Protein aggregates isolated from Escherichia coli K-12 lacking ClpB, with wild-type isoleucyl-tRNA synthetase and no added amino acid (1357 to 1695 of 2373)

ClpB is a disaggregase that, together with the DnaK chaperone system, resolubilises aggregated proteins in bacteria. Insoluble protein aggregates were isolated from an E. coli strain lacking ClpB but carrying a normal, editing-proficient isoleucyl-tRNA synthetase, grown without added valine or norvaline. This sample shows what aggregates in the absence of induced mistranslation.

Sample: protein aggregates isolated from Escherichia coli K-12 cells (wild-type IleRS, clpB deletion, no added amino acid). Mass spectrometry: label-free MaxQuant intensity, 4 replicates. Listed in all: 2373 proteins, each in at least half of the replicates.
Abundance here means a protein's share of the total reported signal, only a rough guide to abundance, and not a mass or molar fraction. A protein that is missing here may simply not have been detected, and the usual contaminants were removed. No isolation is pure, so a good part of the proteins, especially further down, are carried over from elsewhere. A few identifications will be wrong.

1357. ybiX – PKHD-type hydroxylase YbiX — 45 ppm
1358. atpC – ATP synthase epsilon chain — 45 ppm
1359. gntP – High-affinity gluconate transporter — 45 ppm
1360. yjiR – Uncharacterized HTH-type transcriptional regulator YjiR — 45 ppm
1361. yddB – Uncharacterized protein YddB — 44 ppm
1362. cusB – Cation efflux system protein CusB — 44 ppm
1363. zapA – Cell division protein ZapA — 44 ppm
1364. rspR – HTH-type transcriptional repressor RspR — 44 ppm
1365. ygjP – UTP pyrophosphatase — 44 ppm
1366. folC – Dihydrofolate synthase/folylpolyglutamate synthase — 44 ppm
1367. dam – DNA adenine methylase — 44 ppm
1368. yccF – Inner membrane protein YccF — 44 ppm
1369. betB – Betaine aldehyde dehydrogenase — 44 ppm
1370. nudC – NAD-capped RNA hydrolase NudC — 44 ppm
1371. lnt – Apolipoprotein N-acyltransferase — 44 ppm
1372. dhaL – PEP-dependent dihydroxyacetone kinase, ADP-binding subunit DhaL — 43 ppm
1373. rbsC – Ribose import permease protein RbsC — 43 ppm
1374. ybjI – 5-amino-6-(5-phospho-D-ribitylamino)uracil phosphatase YbjI — 43 ppm
1375. fxsA – UPF0716 protein FxsA — 43 ppm
1376. rsmC – Ribosomal RNA small subunit methyltransferase C — 43 ppm
1377. orn – Oligoribonuclease — 43 ppm
1378. ytfB – Cell division protein YtfB — 43 ppm
1379. nrdB – Ribonucleoside-diphosphate reductase 1 subunit beta — 43 ppm
1380. sufS – Cysteine desulfurase — 43 ppm
1381. raiA – Ribosome-associated inhibitor A — 43 ppm
1382. nadC – Nicotinate-nucleotide pyrophosphorylase [carboxylating] — 43 ppm
1383. fnr – Fumarate and nitrate reduction regulatory protein — 42 ppm
1384. ycfH – Uncharacterized metal-dependent hydrolase YcfH — 42 ppm
1385. rng – Ribonuclease G — 42 ppm
1386. cof – HMP-PP phosphatase — 42 ppm
1387. decR – DNA-binding transcriptional activator DecR — 42 ppm
1388. manA – Mannose-6-phosphate isomerase — 42 ppm
1389. fsr – Fosmidomycin resistance protein — 42 ppm
1390. yliI – Aldose sugar dehydrogenase YliI — 42 ppm
1391. yggN – Uncharacterized protein YggN — 42 ppm
1392. cysQ – 3'(2'),5'-bisphosphate nucleotidase CysQ — 42 ppm
1393. yjjJ – Toxin YjjJ — 42 ppm
1394. rhtB – Homoserine/homoserine lactone efflux protein — 42 ppm
1395. rseB – Sigma-E factor regulatory protein RseB — 42 ppm
1396. ispH – 4-hydroxy-3-methylbut-2-enyl diphosphate reductase — 41 ppm
1397. ugpC – sn-glycerol-3-phosphate import ATP-binding protein UgpC — 41 ppm
1398. dsdC – HTH-type transcriptional regulator DsdC — 41 ppm
1399. hisF – Imidazole glycerol phosphate synthase subunit HisF — 41 ppm
1400. apaH – Bis(5'-nucleosyl)-tetraphosphatase [symmetrical] — 41 ppm
1401. mltB – Membrane-bound lytic murein transglycosylase B — 41 ppm
1402. dsbB – Disulfide bond formation protein B — 41 ppm
1403. nuoI – NADH-quinone oxidoreductase subunit I — 41 ppm
1404. btsR – Transcriptional regulatory protein BtsR — 41 ppm
1405. yaaA – DNA-binding and peroxide stress resistance protein YaaA — 41 ppm
1406. mngR – Mannosyl-D-glycerate transport/metabolism system repressor MngR — 41 ppm
1407. yegP – UPF0339 protein YegP — 41 ppm
1408. fumC – Fumarate hydratase class II — 41 ppm
1409. moaA – GTP 3',8-cyclase — 40 ppm
1410. ygiN – Probable quinol monooxygenase YgiN — 40 ppm
1411. hcxB – Hydroxycarboxylate dehydrogenase B — 40 ppm
1412. uxuA – Mannonate dehydratase — 40 ppm
1413. yfcG – Disulfide-bond oxidoreductase YfcG — 40 ppm
1414. rsd – Regulator of sigma D — 40 ppm
1415. ydjF – Uncharacterized HTH-type transcriptional regulator YdjF — 40 ppm
1416. lapA – Lipopolysaccharide assembly protein A — 40 ppm
1417. gcvA – Glycine cleavage system transcriptional activator — 40 ppm
1418. ydcT – Uncharacterized ABC transporter ATP-binding protein YdcT — 40 ppm
1419. eco – Ecotin — 40 ppm
1420. leuD – 3-isopropylmalate dehydratase small subunit — 40 ppm
1421. ucpA – Oxidoreductase UcpA — 40 ppm
1422. astC – Succinylornithine transaminase — 40 ppm
1423. yieH – 6-phosphogluconate phosphatase — 39 ppm
1424. yhhX – Uncharacterized oxidoreductase YhhX — 39 ppm
1425. bepA – Beta-barrel assembly-enhancing protease — 39 ppm
1426. zipA – Cell division protein ZipA — 39 ppm
1427. dbpA – ATP-dependent RNA helicase DbpA — 39 ppm
1428. ugd – UDP-glucose 6-dehydrogenase — 39 ppm
1429. yagG – Putative glycoside/cation symporter YagG — 39 ppm
1430. fepD – Ferric enterobactin transport system permease protein FepD — 39 ppm
1431. yahF – Uncharacterized protein YahF — 39 ppm
1432. yajR – Inner membrane transport protein YajR — 39 ppm
1433. hsdR – Type I restriction enzyme EcoKI endonuclease subunit — 39 ppm
1434. yfbK – Uncharacterized protein YfbK — 39 ppm
1435. ptrA – Protease 3 — 38 ppm
1436. fepB – Ferric enterobactin-binding periplasmic protein FepB — 38 ppm
1437. hsdS – Type I restriction enzyme EcoKI specificity subunit — 38 ppm
1438. dgcZ – Diguanylate cyclase DgcZ — 38 ppm
1439. ybhF – Probable multidrug ABC transporter ATP-binding protein YbhF — 38 ppm
1440. insL3/insL2/insL1 – Putative transposase InsL for insertion sequence element IS186C — 38 ppm
1441. mltC – Membrane-bound lytic murein transglycosylase C — 38 ppm
1442. iaaA – Isoaspartyl peptidase — 38 ppm
1443. azoR – FMN-dependent NADH:quinone oxidoreductase — 38 ppm
1444. ftsX – Cell division protein FtsX — 38 ppm
1445. yjbD – Uncharacterized protein YjbD — 38 ppm
1446. ytfR – Galactofuranose transporter ATP-binding protein YtfR — 37 ppm
1447. yafD – UPF0294 protein YafD — 37 ppm
1448. frmR – Transcriptional repressor FrmR — 37 ppm
1449. sapC – Putrescine export system permease protein SapC — 37 ppm
1450. uvrB – UvrABC system protein B — 37 ppm
1451. dsbG – Thiol:disulfide interchange protein DsbG — 37 ppm
1452. ydhF – Oxidoreductase YdhF — 37 ppm
1453. mrcA – Penicillin-binding protein 1A — 37 ppm
1454. pqiB – Intermembrane transport protein PqiB — 37 ppm
1455. betT – High-affinity choline transport protein — 37 ppm
1456. bluR – HTH-type transcriptional repressor BluR — 37 ppm
1457. gshB – Glutathione synthetase — 37 ppm
1458. uup – ATP-binding protein Uup — 37 ppm
1459. argR – Arginine repressor — 37 ppm
1460. hypE – Carbamoyl dehydratase HypE — 37 ppm
1461. wecG – UDP-N-acetyl-D-mannosaminuronic acid transferase — 37 ppm
1462. shiA – Shikimate transporter — 37 ppm
1463. casA – CRISPR system Cascade subunit CasA — 37 ppm
1464. pdeC – Probable cyclic di-GMP phosphodiesterase PdeC — 37 ppm
1465. mlrA – HTH-type transcriptional regulator MlrA — 37 ppm
1466. focA – Formate channel FocA — 37 ppm
1467. hisI – Histidine biosynthesis bifunctional protein HisIE — 36 ppm
1468. cca – Multifunctional CCA protein — 36 ppm
1469. yciU – Putative double-stranded DNA mimic protein YciU — 36 ppm
1470. bioF – 8-amino-7-oxononanoate synthase — 36 ppm
1471. ribA – GTP cyclohydrolase-2 — 36 ppm
1472. proX – Glycine betaine/proline betaine-binding periplasmic protein — 36 ppm
1473. letB – Lipophilic envelope-spanning tunnel protein B — 36 ppm
1474. nuoH – NADH-quinone oxidoreductase subunit H — 35 ppm
1475. hybC – Hydrogenase-2 large chain — 35 ppm
1476. mdtB – Multidrug resistance protein MdtB — 35 ppm
1477. gloC – Hydroxyacylglutathione hydrolase GloC — 35 ppm
1478. ybfA – Uncharacterized protein YbfA — 35 ppm
1479. yggS – Pyridoxal phosphate homeostasis protein — 35 ppm
1480. ddlB – D-alanine--D-alanine ligase B — 35 ppm
1481. gmhB – D-glycero-beta-D-manno-heptose-1,7-bisphosphate 7-phosphatase — 34 ppm
1482. nlpI – Lipoprotein NlpI — 34 ppm
1483. rsmA – Ribosomal RNA small subunit methyltransferase A — 34 ppm
1484. pspF – Psp operon transcriptional activator — 34 ppm
1485. ybdL – Methionine aminotransferase — 34 ppm
1486. hpf – Ribosome hibernation promoting factor — 34 ppm
1487. dpiA – Transcriptional regulatory protein DpiA — 34 ppm
1488. gcvT – Aminomethyltransferase — 34 ppm
1489. cmoB – tRNA U34 carboxymethyltransferase — 34 ppm
1490. yccX – Acylphosphatase — 34 ppm
1491. hslV – ATP-dependent protease subunit HslV — 34 ppm
1492. bioB – Biotin synthase — 34 ppm
1493. elyC – Envelope biogenesis factor ElyC — 34 ppm
1494. arnC – Undecaprenyl-phosphate 4-deoxy-4-formamido-L-arabinose transferase — 33 ppm
1495. yjdM – Protein YjdM — 33 ppm
1496. yiiM – Protein YiiM — 33 ppm
1497. yeiG – S-formylglutathione hydrolase YeiG — 33 ppm
1498. cyoE – Protoheme IX farnesyltransferase — 33 ppm
1499. rpe – Ribulose-phosphate 3-epimerase — 33 ppm
1500. yrdA – Protein YrdA — 33 ppm
1501. yafK – Putative L,D-transpeptidase YafK — 33 ppm
1502. htpX – Protease HtpX — 33 ppm
1503. yqgE – UPF0301 protein YqgE — 33 ppm
1504. tdcC – Threonine/serine transporter TdcC — 33 ppm
1505. yfdC – Inner membrane protein YfdC — 33 ppm
1506. yneE – Voltage-dependent anion channel-forming protein YneE — 32 ppm
1507. puuC – NADP/NAD-dependent aldehyde dehydrogenase PuuC — 32 ppm
1508. yceI – Protein YceI — 32 ppm
1509. ubiD – 3-octaprenyl-4-hydroxybenzoate carboxy-lyase — 32 ppm
1510. ydhQ – Protein YdhQ — 32 ppm
1511. lpxD – UDP-3-O-(3-hydroxymyristoyl)glucosamine N-acyltransferase — 32 ppm
1512. holE – DNA polymerase III subunit theta — 32 ppm
1513. pgpB – Phosphatidylglycerophosphatase B — 32 ppm
1514. waaY – Lipopolysaccharide core heptose(II) kinase WaaY — 32 ppm
1515. pliG – Inhibitor of g-type lysozyme — 32 ppm
1516. yceD – Large ribosomal RNA subunit accumulation protein YceD — 32 ppm
1517. yheO – Uncharacterized protein YheO — 31 ppm
1518. tatC – Sec-independent protein translocase protein TatC — 31 ppm
1519. glnB – Nitrogen regulatory protein P-II 1 — 31 ppm
1520. dcyD – D-cysteine desulfhydrase — 31 ppm
1521. ulaG – Probable L-ascorbate-6-phosphate lactonase UlaG — 31 ppm
1522. wbbH – Putative O-antigen polymerase — 31 ppm
1523. aroC – Chorismate synthase — 31 ppm
1524. kefF – Glutathione-regulated potassium-efflux system ancillary protein KefF — 31 ppm
1525. nagZ – Beta-hexosaminidase — 31 ppm
1526. yeiQ – Uncharacterized oxidoreductase YeiQ — 31 ppm
1527. pstC – Phosphate transport system permease protein PstC — 31 ppm
1528. yjiE – HTH-type transcriptional regulator YjiE — 31 ppm
1529. basR – Transcriptional regulatory protein BasR — 31 ppm
1530. pth – Peptidyl-tRNA hydrolase — 31 ppm
1531. iadA – Isoaspartyl dipeptidase — 30 ppm
1532. waaA – 3-deoxy-D-manno-octulosonic acid transferase — 30 ppm
1533. rhlE – ATP-dependent RNA helicase RhlE — 30 ppm
1534. lpxA – Acyl-[acyl-carrier-protein]--UDP-N-acetylglucosamine O-acyltransferase — 30 ppm
1535. radD – Putative DNA repair helicase RadD — 30 ppm
1536. ybdK – Putative glutamate--cysteine ligase 2 — 30 ppm
1537. rlmF – Ribosomal RNA large subunit methyltransferase F — 30 ppm
1538. oxyR – DNA-binding transcriptional dual regulator OxyR — 30 ppm
1539. gshA – Glutamate--cysteine ligase — 30 ppm
1540. mtgA – Biosynthetic peptidoglycan transglycosylase — 30 ppm
1541. purE – N5-carboxyaminoimidazole ribonucleotide mutase — 30 ppm
1542. ygeR – Uncharacterized lipoprotein YgeR — 30 ppm
1543. rsgA – Small ribosomal subunit biogenesis GTPase RsgA — 30 ppm
1544. yqjC – Protein YqjC — 30 ppm
1545. nrdI – Protein NrdI — 29 ppm
1546. ychO – Uncharacterized protein YchO — 29 ppm
1547. nfsA – Oxygen-insensitive NADPH nitroreductase — 29 ppm
1548. ahr – Aldehyde reductase Ahr — 29 ppm
1549. queF – NADPH-dependent 7-cyano-7-deazaguanine reductase — 29 ppm
1550. nagB – Glucosamine-6-phosphate deaminase — 29 ppm
1551. smpB – SsrA-binding protein — 29 ppm
1552. ybiV – Sugar phosphatase YbiV — 29 ppm
1553. alx – Putative membrane-bound redox modulator Alx — 29 ppm
1554. rffH – Glucose-1-phosphate thymidylyltransferase 2 — 29 ppm
1555. gntU – Low-affinity gluconate transporter — 29 ppm
1556. hemE – Uroporphyrinogen decarboxylase — 29 ppm
1557. yheT – Putative esterase YheT — 29 ppm
1558. yfcA – Probable membrane transporter protein YfcA — 29 ppm
1559. tdh – L-threonine 3-dehydrogenase — 29 ppm
1560. insH21/insH11/insH10/… – Transposase InsH for insertion sequence element IS5U — 29 ppm
1561. ribF – Bifunctional riboflavin kinase/FMN adenylyltransferase — 29 ppm
1562. mdoD – Glucans biosynthesis protein D — 29 ppm
1563. csgA – Major curlin subunit — 29 ppm
1564. clpP – ATP-dependent Clp protease proteolytic subunit — 29 ppm
1565. plsX – Phosphate acyltransferase — 29 ppm
1566. dadX – Alanine racemase, catabolic — 29 ppm
1567. yceB – Uncharacterized lipoprotein YceB — 28 ppm
1568. diaA – DnaA initiator-associating protein DiaA — 28 ppm
1569. yciN – Protein YciN — 28 ppm
1570. fimC – Chaperone protein FimC — 28 ppm
1571. sdaA – L-serine dehydratase 1 — 28 ppm
1572. rsmG – Ribosomal RNA small subunit methyltransferase G — 28 ppm
1573. ppnP – Pyrimidine/purine nucleoside phosphorylase — 28 ppm
1574. hxpA – Hexitol phosphatase A — 28 ppm
1575. hxpB – Hexitol phosphatase B — 28 ppm
1576. murD – UDP-N-acetylmuramoylalanine--D-glutamate ligase — 28 ppm
1577. cdsA – Phosphatidate cytidylyltransferase — 28 ppm
1578. nnr – Bifunctional NAD(P)H-hydrate repair enzyme Nnr — 28 ppm
1579. rpoE – ECF RNA polymerase sigma-E factor — 28 ppm
1580. ygiC – Putative acid--amine ligase YgiC — 28 ppm
1581. ulaR – HTH-type transcriptional regulator UlaR — 28 ppm
1582. uvrC – UvrABC system protein C — 28 ppm
1583. lysU – Lysine--tRNA ligase, heat inducible — 27 ppm
1584. yeiR – Zinc chaperone YeiR — 27 ppm
1585. malY – Protein MalY — 27 ppm
1586. tsaE – tRNA threonylcarbamoyladenosine biosynthesis protein TsaE — 27 ppm
1587. rayT – REP-associated tyrosine transposase — 27 ppm
1588. dicA – HTH-type transcriptional regulator DicA — 27 ppm
1589. rsuA – Ribosomal small subunit pseudouridine synthase A — 27 ppm
1590. yeiB – Uncharacterized protein YeiB — 27 ppm
1591. intA – Prophage integrase IntA — 27 ppm
1592. rnd – Ribonuclease D — 27 ppm
1593. dcuS – Sensor histidine kinase DcuS — 27 ppm
1594. yejE – Inner membrane ABC transporter permease protein YejE — 27 ppm
1595. pspB – Phage shock protein B — 27 ppm
1596. dmlA – D-malate dehydrogenase [decarboxylating] — 27 ppm
1597. ycbX – Uncharacterized protein YcbX — 27 ppm
1598. wzxE – Lipid III flippase — 27 ppm
1599. trxC – Thioredoxin 2 — 27 ppm
1600. cusF – Cation efflux system protein CusF — 27 ppm
1601. mngB – Mannosylglycerate hydrolase — 27 ppm
1602. ydcF – Protein YdcF — 26 ppm
1603. mpl – UDP-N-acetylmuramate--L-alanyl-gamma-D-glutamyl-meso-2,6-diaminoheptandioate ligase — 26 ppm
1604. cnu – OriC-binding nucleoid-associated protein — 26 ppm
1605. yddA – Inner membrane ABC transporter ATP-binding protein YddA — 26 ppm
1606. pdxK – Pyridoxine/pyridoxal/pyridoxamine kinase — 26 ppm
1607. yqjG – Glutathionyl-hydroquinone reductase YqjG — 26 ppm
1608. ygeA – Broad specificity amino-acid racemase YgeA — 26 ppm
1609. yedJ – Uncharacterized protein YedJ — 26 ppm
1610. selA – L-seryl-tRNA(Sec) selenium transferase — 26 ppm
1611. waaO – Lipopolysaccharide glucosyltransferase WaaO — 26 ppm
1612. yfeR – Uncharacterized HTH-type transcriptional regulator YfeR — 26 ppm
1613. potH – Putrescine transport system permease protein PotH — 26 ppm
1614. yihS – Sulfoquinovose isomerase — 26 ppm
1615. sseA – 3-mercaptopyruvate sulfurtransferase — 26 ppm
1616. yhbW – Luciferase-like monooxygenase — 26 ppm
1617. roxA – Ribosomal protein uL16 3-hydroxylase — 26 ppm
1618. uxaC – Uronate isomerase — 26 ppm
1619. yfcE – Phosphodiesterase YfcE — 26 ppm
1620. yihD – Protein YihD — 26 ppm
1621. moaB – Molybdenum cofactor biosynthesis protein B — 26 ppm
1622. trmA – tRNA/tmRNA (uracil-C(5))-methyltransferase — 25 ppm
1623. acrD – Probable aminoglycoside efflux pump — 25 ppm
1624. fadA – 3-ketoacyl-CoA thiolase FadA — 25 ppm
1625. mtnN – 5'-methylthioadenosine/S-adenosylhomocysteine nucleosidase — 25 ppm
1626. nepI – Purine ribonucleoside efflux pump NepI — 25 ppm
1627. ybjN – Uncharacterized protein YbjN — 25 ppm
1628. lit – Cell death peptidase — 25 ppm
1629. curA – NADPH-dependent curcumin reductase — 25 ppm
1630. rluF – Dual-specificity RNA pseudouridine synthase RluF — 25 ppm
1631. ampE – Protein AmpE — 25 ppm
1632. dmlR – HTH-type transcriptional regulator DmlR — 25 ppm
1633. prpR – Propionate catabolism operon regulatory protein — 25 ppm
1634. yegV – Uncharacterized sugar kinase YegV — 25 ppm
1635. cbrC – UPF0167 protein CbrC — 25 ppm
1636. greB – Transcription elongation factor GreB — 25 ppm
1637. rsmF – Ribosomal RNA small subunit methyltransferase F — 25 ppm
1638. yqiB – Uncharacterized protein YqiB — 24 ppm
1639. waaS – Lipopolysaccharide core biosynthesis protein WaaS — 24 ppm
1640. hisM – Histidine/lysine/arginine/ornithine transport system permease protein HisM — 24 ppm
1641. fucI – L-fucose isomerase — 24 ppm
1642. ssuE – FMN reductase (NADPH) — 24 ppm
1643. cmoA – Carboxy-S-adenosyl-L-methionine synthase — 24 ppm
1644. lsrA – Autoinducer 2 import ATP-binding protein LsrA — 24 ppm
1645. cysG – Siroheme synthase — 24 ppm
1646. nuoK – NADH-quinone oxidoreductase subunit K — 24 ppm
1647. dapF – Diaminopimelate epimerase — 24 ppm
1648. rsmD – Ribosomal RNA small subunit methyltransferase D — 24 ppm
1649. fadI – 3-ketoacyl-CoA thiolase FadI — 24 ppm
1650. ygaC – Uncharacterized protein YgaC — 24 ppm
1651. trpR – Trp operon repressor — 24 ppm
1652. ymfI – Uncharacterized protein YmfI — 24 ppm
1653. clsB – Cardiolipin synthase B — 24 ppm
1654. ldcC – Constitutive lysine decarboxylase — 24 ppm
1655. pabC – Aminodeoxychorismate lyase — 24 ppm
1656. ybhP – Uncharacterized protein YbhP — 24 ppm
1657. panB – 3-methyl-2-oxobutanoate hydroxymethyltransferase — 23 ppm
1658. mraZ – Transcriptional regulator MraZ — 23 ppm
1659. ybgC – Acyl-CoA thioester hydrolase YbgC — 23 ppm
1660. fimA – Type-1 fimbrial protein, A chain — 23 ppm
1661. yfcZ – UPF0381 protein YfcZ — 23 ppm
1662. ispB – Octaprenyl diphosphate synthase — 23 ppm
1663. yfbS – Uncharacterized transporter YfbS — 23 ppm
1664. ypjD – Inner membrane protein YpjD — 23 ppm
1665. tesA – Thioesterase 1/protease 1/lysophospholipase L1 — 23 ppm
1666. yehS – Uncharacterized protein YehS — 23 ppm
1667. aroL – Shikimate kinase 2 — 23 ppm
1668. smrB – Ribosome rescue factor SmrB — 23 ppm
1669. ybhS – Probable multidrug ABC transporter permease YbhS — 23 ppm
1670. yqjK – Uncharacterized protein YqjK — 23 ppm
1671. phoB – Phosphate regulon transcriptional regulatory protein PhoB — 23 ppm
1672. yjgM – Uncharacterized N-acetyltransferase YjgM — 23 ppm
1673. ptrB – Protease 2 — 23 ppm
1674. nudE – ADP compounds hydrolase NudE — 23 ppm
1675. iscA – Iron-binding protein IscA — 23 ppm
1676. narG – Respiratory nitrate reductase 1 alpha chain — 23 ppm
1677. yqjI – Transcriptional regulator YqjI — 23 ppm
1678. hrpB – ATP-dependent RNA helicase HrpB — 23 ppm
1679. yciH – Uncharacterized protein YciH — 23 ppm
1680. treR – HTH-type transcriptional regulator TreR — 23 ppm
1681. narK – Nitrate/nitrite antiporter NarK — 22 ppm
1682. cynR – HTH-type transcriptional regulator CynR — 22 ppm
1683. nuoE – NADH-quinone oxidoreductase subunit E — 22 ppm
1684. psiF – Phosphate starvation-inducible protein PsiF — 22 ppm
1685. yhhT – Putative transport protein YhhT — 22 ppm
1686. nuoN – NADH-quinone oxidoreductase subunit N — 22 ppm
1687. rclR – RCS-specific HTH-type transcriptional activator RclR — 22 ppm
1688. ftsQ – Cell division protein FtsQ — 22 ppm
1689. ybdR – Uncharacterized zinc-type alcohol dehydrogenase-like protein YbdR — 22 ppm
1690. yacL – UPF0231 protein YacL — 22 ppm
1691. mrr – Type IV methyl-directed restriction enzyme EcoKMrr — 22 ppm
1692. fpr – Flavodoxin/ferredoxin--NADP reductase — 22 ppm
1693. glxK – Glycerate 3-kinase — 22 ppm
1694. amiA – N-acetylmuramoyl-L-alanine amidase AmiA — 22 ppm
1695. csdE – Sulfur acceptor protein CsdE — 22 ppm